Neuron navigator 2 (NAV2), Homo sapiens

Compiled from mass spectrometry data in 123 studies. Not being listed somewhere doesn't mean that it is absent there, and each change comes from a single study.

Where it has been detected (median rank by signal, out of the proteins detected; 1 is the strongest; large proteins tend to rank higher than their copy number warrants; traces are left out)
K029A cells; rank 240 of 6600 (1 study)
myotubes; rank 510 of 4800 (1 study)
embryoid bodies; rank 1000 of 7200 (1 study)
MFM223 and MDA-MB-231 cells; rank 1300 of 6900 (1 study)
skeletal muscle; rank 1800 of 5100 (1 study)
D283 Med cells; rank 2500 of 9600 (1 study)
cultured breast cell line; rank 2100 of 6900 (1 study)
trophectoderm-like cells; rank 2800 of 8600 (1 study)
NT2-D1 cells; rank 2100 of 5000 (1 study)
RERF-LC-KJ cells; rank 1700 of 3300 (1 study)
foreskin fibroblasts; rank 2900 of 7200 (1 study)
SH-SY5Y cells; rank 3200 of 8600 (6 studies, 480 to 6200)
HFFF-TERT fibroblasts (Homo sapiens with human cytomegalovirus); rank 3000 of 7300 (1 study)
RC-K8 cells; rank 3100 of 7800 (1 study)
induced neurons; rank 3100 of 7600 (3 studies, 330 to 3900)
placenta barrier model; rank 3000 of 7000 (1 study)
NCI-H1568 cells; rank 3100 of 7200 (1 study)
HCCLM3 cells; rank 2800 of 5800 (1 study)
H460 cells; rank 3100 of 6500 (1 study)
SK-MEL-28 cells; rank 4000 of 11000 (1 study)
SK-MEL-239 cells; rank 2800 of 4700 (1 study)
LS180 cells; rank 4400 of 11000 (1 study)
Caco-2 cells (Homo sapiens with Severe acute respiratory syndrome coronavirus 2); rank 3600 of 7400 (1 study)
SUM159PT cells; rank 3500 of 6800 (2 studies, 3300 to 3700)
Merkel cell carcinoma xenograft tumor (Homo sapiens with Mus musculus); rank 4500 of 11000 (1 study)
BT-20 cells; rank 3900 of 8100 (1 study)
ovarian clear cell carcinoma cells; rank 3500 of 6100 (1 study)
Caco-2 cells; rank 3800 of 7100 (2 studies, 3500 to 4000)
1321N1 cells; rank 4600 of 11000 (1 study)
hESC-derived organoids; rank 3800 of 7200 (1 study)
kidney tubules; rank 3200 of 5000 (1 study)
MDA-MB-231 cells; rank 4000 of 7900 (4 studies, 1700 to 5900)
induced pluripotent stem cells; rank 4100 of 8000 (7 studies, 1400 to 5600)
embryonic stem cells; rank 4400 of 9000 (3 studies, 2300 to 6000)
blastocyst; rank 3600 of 5800 (1 study)
LM2 cells; rank 4100 of 7400 (1 study)
soleus muscle; rank 3700 of 5800 (1 study)
MDA-MB-468 cells; rank 5000 of 11000 (1 study)
fibroblasts (Homo sapiens with Murine respirovirus); rank 4200 of 7300 (1 study)
fibroblasts; rank 4200 of 7300 (1 study)
MEL202 R625G-DEG cells; rank 4300 of 7900 (1 study)
cerebral organoids; rank 3800 of 6100 (1 study)
RCC4 cells; rank 3900 of 6300 (1 study)
Huh7 cells (Homo sapiens with Severe acute respiratory syndrome coronavirus 2); rank 3800 of 5900 (2 studies, 2700 to 4900)
SW620 cells; rank 4400 of 7900 (1 study)
HPAC cells; rank 3900 of 6100 (1 study)
Calu-3 cells; rank 4300 of 7400 (1 study)
liver; rank 4300 of 7500 (2 studies, 3700 to 4900)
liver spheroids; rank 3900 of 5900 (1 study)
SW480 cells; rank 4500 of 7900 (1 study)
OECM-1 cells; rank 4100 of 6700 (1 study)
Huh7 cells (Homo sapiens with MERS coronavirus); rank 4200 of 6900 (1 study)
mesenchymal stem cells; rank 4000 of 6300 (1 study)
Calu-3 cells (Homo sapiens with Severe acute respiratory syndrome coronavirus 2); rank 4400 of 7400 (1 study)
HFFF-TERT fibroblasts (Homo sapiens with Human betaherpesvirus 5); rank 4100 of 6200 (1 study)
skin tumor; rank 4200 of 6500 (1 study)
Huh7 cells; rank 4900 of 8700 (4 studies, 4100 to 6300)
iPSC-derived neuronal cells; rank 4600 of 7600 (1 study)
HepG2 cells; rank 4800 of 8200 (5 studies, 3700 to 6200)
KCNR cells; rank 5000 of 8700 (1 study)
MCF10A cells; rank 4300 of 6300 (3 studies, 2500 to 4700)
iPSC-derived cardiomyocytes; rank 5000 of 8600 (2 studies, 4100 to 5900)
NCI-H929 cells; rank 5100 of 8500 (1 study)
WM239A cells; rank 4700 of 7200 (1 study)
HCT116 cells; rank 5900 of 11000 (1 study)
LNCaP cells; rank 5400 of 8800 (1 study)
Mast97 cells; rank 5400 of 8700 (1 study)
RKO cells; rank 5000 of 7400 (1 study)
iPSC-derived retinal pigment epithelium; rank 5100 of 7600 (1 study)
NCI-H660 cells; rank 5800 of 9500 (1 study)
MD55A3 cells; rank 5400 of 7700 (1 study)
lentoid bodies; rank 5800 of 8700 (1 study)
COR-L24 cells; rank 5800 of 8500 (1 study)

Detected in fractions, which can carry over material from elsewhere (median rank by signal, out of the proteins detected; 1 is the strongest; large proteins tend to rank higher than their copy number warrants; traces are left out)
virions (Zaire ebolavirus with Homo sapiens); rank 710 of 3300 (1 study)

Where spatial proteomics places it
nucleus; U2OS cells
cytosol (UniProt gives nucleus); NCI-H2009 cells
microtubule cytoskeleton (UniProt gives nucleus); HEK293 cells

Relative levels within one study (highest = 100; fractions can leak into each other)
HCC1187 cells 100, HCC1954 cells 19, BT-549 cells 18, HCC1937 cells 15, down to LCC2 cells 10
BT-20 cells 100, HCC1143 cells 23, HCC38 cells 17, HCC1419 cells 17, down to T47D cells 9
HCC1599 cells 100, SUM185PE cells 74, MDA-MB-231 cells 63, MDA-MB-468 cells 53, down to MDA-MB-453 cells 35
embryoid bodies 100, induced pluripotent stem cells 80, foreskin fibroblasts 40
induced pluripotent stem cells 100, RKO cells 29, HT-29 cells 23
embryoid bodies 100, embryonic stem cells 89, foreskin fibroblasts 57
SUP-B15 cells 100, Kasumi-9 cells 88, MHH-CALL-3 cells 84, NALL-1 cells 80, down to RPMI-8402 cells 3

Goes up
dexamethasone (1 µM, 48 h) vs untreated — human A549 lung adenocarcinoma cells — 2.5× (n=4)
Torin plus ATR inhibitor vs Torin alone — cultured human cells (FamC set) — 1.6× (n=4)
14 days of differentiation (PBS) vs undifferentiated — human neural stem cells differentiated in culture for 14 days vs human neural stem cells in culture — 1.7× (n=3)
Sendai virus (8 h) vs uninfected — human fibroblast cells — 1.4× (n=2)
TGFB1 (10 ng/mL, 48 h) vs untreated — human HCCLM3 hepatocellular carcinoma cells — 3.4× (n=3)
non-peripartum cardiomyopathy vs healthy donors — left ventricular myocardium of adult women — 1.7× (n=4)
MG132 (from 2 h after infection) vs no MG132, in vaccinia virus infection at 12 h — human HFFF-TERT fibroblasts — 1.6× (n=3)
15 h (M/early G1) vs 0 h after release from palbociclib arrest — human hTERT-RPE-1 cells synchronised with palbociclib — 1.4× (n=2)
8 uM Bortezomib (4 h) vs untreated, proliferative cells — human IMR90 lung fibroblasts — 2.1× (n=4)
8 uM Bortezomib (4 h) vs untreated, senescent cells — human IMR90 lung fibroblasts — 2× (n=4)
day 8 vs day 0 of neuronal differentiation — H9 human embryonic stem cells differentiating into induced neurons by NGN2 induction — 1.4× (n=2)
day 10 vs day 0 of neuronal differentiation — H9 human embryonic stem cells differentiating into induced neurons by NGN2 induction — 2× (n=2)
day 12 vs day 0 of neuronal differentiation — H9 human embryonic stem cells differentiating into induced neurons by NGN2 induction — 2.5× (n=2)
day 7 of neuronal induction vs undifferentiated iPSCs — human iPSC-derived cells carrying doxycycline-inducible NGN2, cultured feeder-free — 1.9× (n=3)
day 14 of neuronal induction vs undifferentiated iPSCs — human iPSC-derived cells carrying doxycycline-inducible NGN2, cultured feeder-free — 1.5× (n=3)
iPSC 201B7 vs parental dermal fibroblasts — human induced pluripotent stem cells 201B7 vs human dermal fibroblasts HDF1388 in culture — quantified only in iPSC (n=3)
day 17 of differentiation vs day 0 — human induced pluripotent stem cells differentiated into keratinocytes in culture — 2.5× (n=5)
passage 0 vs day 17 of differentiation — human induced pluripotent stem cells differentiated into keratinocytes in culture — 2.7× (n=5)
day 7 of neuronal differentiation vs undifferentiated iPSCs — human KOLF2.1J iPSCs differentiated into neurons in culture — 1.5× (n=5)
day 10 of neuronal differentiation vs undifferentiated iPSCs — human KOLF2.1J iPSCs differentiated into neurons in culture — 2× (n=5)
day 14 of neuronal differentiation vs undifferentiated iPSCs — human KOLF2.1J iPSCs differentiated into neurons in culture — 1.6× (n=5)
day 7 of differentiation vs day 0 iPSCs — human Ff-I01 iPSCs differentiated into hepatocyte-like cells in 2D culture — 3.1× (n=3)
day 9 of differentiation vs day 0 iPSCs — human Ff-I01 iPSCs differentiated into hepatocyte-like cells in 2D culture — 4.4× (n=3)
day 11 of differentiation vs day 0 iPSCs — human Ff-I01 iPSCs differentiated into hepatocyte-like cells in 2D culture — 4.1× (n=3)
day 13 of differentiation vs day 0 iPSCs — human Ff-I01 iPSCs differentiated into hepatocyte-like cells in 2D culture — 3.7× (n=3); this study has 2 more such comparisons
day 15 of differentiation vs day 0, wild type — human LUHMES cells differentiated towards neurons in culture — quantified only in WT day 15 (n=3)
large cell neuroendocrine carcinoma vs adenocarcinoma — early-stage non-small cell lung cancer tumours — 1.4× (n=10)
day 59 duct-like organoids vs day 13 pancreatic progenitors — pancreatic cells differentiated in vitro from human embryonic stem cell line HUES8 — 1.4× (n=3)
palbociclib 6 days vs 2 days — human RPE1 cells arrested in G1 with palbociclib — 1.4× (n=3)
retinoic acid then retinoic acid plus TPA in 10% FBS for 6 days vs undifferentiated — human SH-SY5Y neuroblastoma cells — 2.3× (n=3)
10-fold excess cysteine vs complete medium (24 h) — human SKBR3 cells — 1.8× (n=3)
2% DMSO vs N2B27 medium without DMSO — human naive pluripotent stem cells differentiated in 2D culture toward trophectoderm — 1.8×

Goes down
6 Gy irradiation (48 h) vs untreated, in PBRM1 knockout cells — human 1BR3-hTERT immortalized fibroblasts — 2.9× (n=2)
STBD1 siRNA knockdown vs control siRNA — human clear cell renal cell carcinoma (ccRCC) cell line cells — 1.8× (n=3)
FBL knockdown vs scrambled control, 96 h — cultured human cells — 1.3× (n=3)
embryoid body differentiation vs undifferentiated stem cells — embryoid bodies differentiated from human H9 embryonic stem cells vs human H9 embryonic stem cells — 1.3× (n=3)
5 µM FRB44 vs untreated — patient-derived GNS166 glioma stem cells cultured as adherent neural stem cell cultures — 1.9× (n=4)
5 µM FRB56 vs untreated — patient-derived GNS166 glioma stem cells cultured as adherent neural stem cell cultures — 1.8× (n=4)
gefitinib-resistant HCC827/GR vs parental HCC827 — human HCC827 lung adenocarcinoma cells — quantified only in HCC827 parental (n=3)
Inflachromene (5 days) vs untreated — proliferative early-passage human IMR90 lung fibroblasts — quantified only in untreated (n=3)
DMAG-17 (3 days) vs untreated — proliferative early-passage human IMR90 lung fibroblasts — 3× (n=3)
serum starvation (0.01% FBS, 1 day) vs complete medium — proliferative early-passage human IMR90 lung fibroblasts — quantified only in untreated (n=3)
day 1 vs day 0 of neuronal differentiation — H9 human embryonic stem cells differentiating into induced neurons by NGN2 induction — 1.3× (n=2)
day 2 vs day 0 of neuronal differentiation — H9 human embryonic stem cells differentiating into induced neurons by NGN2 induction — 1.4× (n=2)
day 4 vs day 0 of neuronal differentiation — H9 human embryonic stem cells differentiating into induced neurons by NGN2 induction — 1.8× (n=2)
day 40 neurons vs undifferentiated iPSCs — human iPSC-derived NGN2-induced glial-free excitatory neurons (igNeurons) differentiated from iPSCs — quantified only in iPSC day 0 (n=3)
iPSC-derived endothelial cells (day 21) vs undifferentiated iPSCs — human iPSC-derived endothelial cells vs human induced pluripotent stem cells — 5.9× (n=3)
day 3 of neuronal differentiation vs undifferentiated iPSCs — human KOLF2.1J iPSCs differentiated into neurons in culture — 3.8× (n=5)
chronic BRAF-inhibitor resistant vs parental, both DMSO-treated — human K029A melanoma cells — 23× (n=3)
compound T (48 h) vs DMSO — human LNCaP cells — quantified only in LNCaP DMSO (n=3)
squamous cell carcinoma vs adenocarcinoma — early-stage non-small cell lung cancer tumours — 1.4× (n=32)
WEHI-092 (6 h) vs DMSO — human MDA-MB-231 breast cancer cells — 3.3× (n=5)
IGF1 supplementation vs none, day 3 of differentiation — primary human myotubes differentiated in culture from skeletal muscle myoblasts in serum-free medium — 1.5× (n=4)
IGF1 supplementation vs none, day 5 of differentiation — primary human myotubes differentiated in culture from skeletal muscle myoblasts in serum-free medium — 2.1× (n=4)
IGF1 supplementation vs none, day 7 of differentiation — primary human myotubes differentiated in culture from skeletal muscle myoblasts in serum-free medium — 2.2× (n=4)
IGF1 supplementation vs none, day 8 of differentiation — primary human myotubes differentiated in culture from skeletal muscle myoblasts in serum-free medium — 2× (n=4); this study has 3 more such comparisons
doxycycline-induced CDS2 knockout vs DMSO vehicle — human OMM2.5 uveal melanoma cells expressing Cas9 with a doxycycline-inducible CDS2 sgRNA — 1.9× (n=3)
differentiation for 10 days vs undifferentiated, wild type — human SH-SY5Y neuroblastoma cells — 4.4× (n=3)
TBXT-inhibiting DARPin D4 vs control DARPin E3_5, both with non-targeting sgRNA — human UM-Chor1 chordoma cells expressing Cas9 — 3.4× (n=3)

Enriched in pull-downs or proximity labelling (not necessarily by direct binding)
GFP-PRICKLE1 pull-down vs GFP alone — anti-GFP pull-downs from human MDA-MB-231 breast cancer cells stably expressing GFP or GFP-PRICKLE1 — quantified only in GFP-PRICKLE1 (n=2)
BRCA1 lacking exon 11 pull-down vs empty vector pull-down — anti-TY-1 pull-downs from human RPE1 hTERT TP53-/- BRCA1-/- cells with dox-inducible BRCA1 constructs — quantified only in BRCA1 delta11 (n=3)

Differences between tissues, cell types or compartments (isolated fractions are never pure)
cultured fibroblasts vs cultured keratinocytes — Homo sapiens — quantified only in keratinocytes (n=5)
fibroblasts vs iPSCs — Homo sapiens — 2× lower (n=3)
foreskin fibroblasts vs H9 embryonic stem cells — Homo sapiens — 1.5× lower (n=3)
foreskin fibroblasts vs HS980 embryonic stem cells — Homo sapiens — 1.5× lower (n=3)
HT-29 cells vs iPSCs — Homo sapiens — 4.4× lower (n=3)
neurites vs somata, wild-type ZNF804A — Homo sapiens iPSC-derived cortical neurons — 2.8× higher (n=5)
RKO cells vs iPSCs — Homo sapiens — 3.4× lower (n=3)

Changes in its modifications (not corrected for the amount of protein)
S1036 phosphorylation (A0A0A0MTL4): 4 days vs 0 min of differentiation — human pluripotent stem cells differentiating into cerebral organoids — 2.2× lower (n=4)
S1036 phosphorylation (A0A0A0MTL4): 8 days vs 0 min of differentiation — human pluripotent stem cells differentiating into cerebral organoids — 1.9× lower (n=4)
S1098 phosphorylation (A0A0A0MTL4): 1 day vs 0 min of differentiation — human pluripotent stem cells differentiating into cerebral organoids — 1.4× lower (n=4)
S1098 phosphorylation (A0A0A0MTL4): 4 days vs 0 min of differentiation — human pluripotent stem cells differentiating into cerebral organoids — 7.4× lower (n=4)
S1098 phosphorylation (A0A0A0MTL4): 8 days vs 0 min of differentiation — human pluripotent stem cells differentiating into cerebral organoids — 5.4× lower (n=4)
S1102 phosphorylation (A0A0A0MTL4): 4 days vs 0 min of differentiation — human pluripotent stem cells differentiating into cerebral organoids — 7.1× lower (n=4)
S1102 phosphorylation (A0A0A0MTL4): 8 days vs 0 min of differentiation — human pluripotent stem cells differentiating into cerebral organoids — 4× lower (n=4)
S1168 phosphorylation (A0A0A0MTL4): DYRK1A(WT)-SFB overexpression vs parental — human RPE-1 retinal pigment epithelial cells — 1.9× lower (n=4)
S1168 phosphorylation (A0A0A0MTL4): kinase-dead DYRK1A(K188R)-SFB vs wild-type DYRK1A-SFB overexpression — human RPE-1 retinal pigment epithelial cells — 1.6× higher (n=4)
S1191 phosphorylation (Q8IVL1): 10% serum (10 min) vs untreated — human BT-474 cells — 2× lower (n=4)
S1191 phosphorylation (Q8IVL1): 10% serum (10 min) vs untreated — human ML-1 cells — 1.9× lower (n=4)
S1215 phosphorylation (Q8IVL1): Prostetin (250 nM, 1 h) vs DMSO, both stimulated with bFGF — human D425 medulloblastoma cells — 2× lower (n=3)
S1236 phosphorylation (Q8IVL1): 10% serum (10 min) vs untreated — human ML-1 cells — 25× lower (n=4)
S1241 phosphorylation (A0A0A0MTL4): 4 days vs 0 min of differentiation — human pluripotent stem cells differentiating into cerebral organoids — 2× lower (n=4)
S1241 phosphorylation (A0A0A0MTL4): 8 days vs 0 min of differentiation — human pluripotent stem cells differentiating into cerebral organoids — 2× lower (n=4)
S1257 phosphorylation (A0A0A0MTL4): 4 days vs 0 min of differentiation — human pluripotent stem cells differentiating into cerebral organoids — 1.9× lower (n=4)
S1257 phosphorylation (A0A0A0MTL4): 8 days vs 0 min of differentiation — human pluripotent stem cells differentiating into cerebral organoids — 1.7× lower (n=4)
S1264 phosphorylation (Q8IVL1): 10% serum (10 min) vs untreated — human cardiac myocytes (HCM) in culture — 44× lower (n=4)
S1264 phosphorylation (Q8IVL1): 10% serum (10 min) vs untreated — human DLD-1 cells — 2.6× lower (n=4)
S1264 phosphorylation (Q8IVL1): 10% serum (10 min) vs untreated — human ML-1 cells — 2.7× lower (n=4)
S1280 phosphorylation (Q8IVL1): 10% serum (10 min) vs untreated — human cardiac myocytes (HCM) in culture — 2× lower (n=4)
S1280 phosphorylation (Q8IVL1): LB-100 (4 µM, 12 h) vs untreated — human SW-480 colorectal adenocarcinoma cells — quantified only in untreated (n=4)
S1296 phosphorylation (A0A0A0MTL4): DYRK1A(WT)-SFB overexpression vs parental — human RPE-1 retinal pigment epithelial cells — 2.1× lower (n=4)
S1296 phosphorylation (A0A0A0MTL4): kinase-dead DYRK1A(K188R)-SFB vs wild-type DYRK1A-SFB overexpression — human RPE-1 retinal pigment epithelial cells — 1.8× higher (n=4)
S1296 phosphorylation (A0A0A0MTL4): 4 days vs 0 min of differentiation — human pluripotent stem cells differentiating into cerebral organoids — 2.3× lower (n=4)
S1296 phosphorylation (A0A0A0MTL4): 8 days vs 0 min of differentiation — human pluripotent stem cells differentiating into cerebral organoids — 2.5× lower (n=4)
S1319 phosphorylation (Q8IVL1): 10% serum (10 min) vs untreated — human HaCaT cells — 3.2× lower (n=4)
S1319 phosphorylation (Q8IVL1): DYRK1B-SFB overexpression (doxycycline, 36 h) vs DYRK1B control line — human RPE1 epithelial cells — 1.5× lower (n=2)
S1457 and/or S1461 and/or S1465 phosphorylation (A0A0A0MTL4): DYRK1A(WT)-SFB overexpression vs parental — human RPE-1 retinal pigment epithelial cells — 1.5× lower (n=4)
S1480 phosphorylation (Q8IVL1): 10% serum (10 min) vs untreated — human ML-1 cells — 2.6× higher (n=4)
S1484 phosphorylation (Q8IVL1): cisplatin for 24 h vs untreated, V5 control cells — human OVCAR5 ovarian cancer cells — 2.6× higher (n=4)
S1549 phosphorylation (Q8IVL1): 10% serum (10 min) vs untreated — human HepG2 cells — 4.6× higher (n=4)
S1549 phosphorylation (Q8IVL1): 10% serum (10 min) vs untreated — human ML-1 cells — 26× higher (n=4)
S1572 phosphorylation (Q8IVL1): 10% serum (10 min) vs untreated — human ML-1 cells — 120× higher (n=4)
S1582 phosphorylation (Q8IVL1): 10% serum (10 min) vs untreated — human ML-1 cells — 3.2× lower (n=4)
S1591 phosphorylation (Q8IVL1): 10% serum (10 min) vs untreated — human ML-1 cells — 1.7× higher (n=4)
S1591 phosphorylation (Q8IVL1): LB-100 (4 µM, 12 h) vs untreated — human SW-480 colorectal adenocarcinoma cells — 1.6× higher (n=4)
S1869 phosphorylation (Q8IVL1): 10% serum (10 min) vs untreated — human ML-1 cells — 40× lower (n=4)
S1922 phosphorylation (A0A0A0MTL4): DYRK1A(WT)-SFB overexpression vs parental — human RPE-1 retinal pigment epithelial cells — 1.6× lower (n=4)
S1922 phosphorylation (A0A0A0MTL4): kinase-dead DYRK1A(K188R)-SFB vs wild-type DYRK1A-SFB overexpression — human RPE-1 retinal pigment epithelial cells — 1.4× higher (n=4)
S1922 phosphorylation (A0A0A0MTL4): 4 days vs 0 min of differentiation — human pluripotent stem cells differentiating into cerebral organoids — 2.2× lower (n=4)
S1922 phosphorylation (A0A0A0MTL4): 8 days vs 0 min of differentiation — human pluripotent stem cells differentiating into cerebral organoids — 2× lower (n=4)
S1970 phosphorylation (Q8IVL1): 10% serum (10 min) vs untreated — human ML-1 cells — 3× higher (n=4)
S288 phosphorylation (A0A0A0MTL4): DYRK1A(WT)-SFB overexpression vs parental — human RPE-1 retinal pigment epithelial cells — 1.8× lower (n=4)
S288 phosphorylation (A0A0A0MTL4): kinase-dead DYRK1A(K188R)-SFB vs wild-type DYRK1A-SFB overexpression — human RPE-1 retinal pigment epithelial cells — 1.5× higher (n=4)
S311 phosphorylation (Q8IVL1): DYRK1B-SFB overexpression (doxycycline, 36 h) vs DYRK1B control line — human RPE1 epithelial cells — 1.6× higher (n=2)
S458 phosphorylation (A0A0A0MTL4): DYRK1A(WT)-SFB overexpression vs parental — human RPE-1 retinal pigment epithelial cells — 1.9× lower (n=4)
S458 phosphorylation (A0A0A0MTL4): kinase-dead DYRK1A(K188R)-SFB vs wild-type DYRK1A-SFB overexpression — human RPE-1 retinal pigment epithelial cells — 1.5× higher (n=4)
S458 phosphorylation (A0A0A0MTL4): 8 days vs 0 min of differentiation — human pluripotent stem cells differentiating into cerebral organoids — 1.5× lower (n=4)
S481 phosphorylation (Q8IVL1): 10% serum (10 min) vs untreated — human cardiac myocytes (HCM) in culture — 1.6× lower (n=4)
S481 phosphorylation (Q8IVL1): 10% serum (10 min) vs untreated — human ML-1 cells — 57× lower (n=4)
S860 phosphorylation (Q8IVL1): 10% serum (10 min) vs untreated — human ML-1 cells — 10× lower (n=4)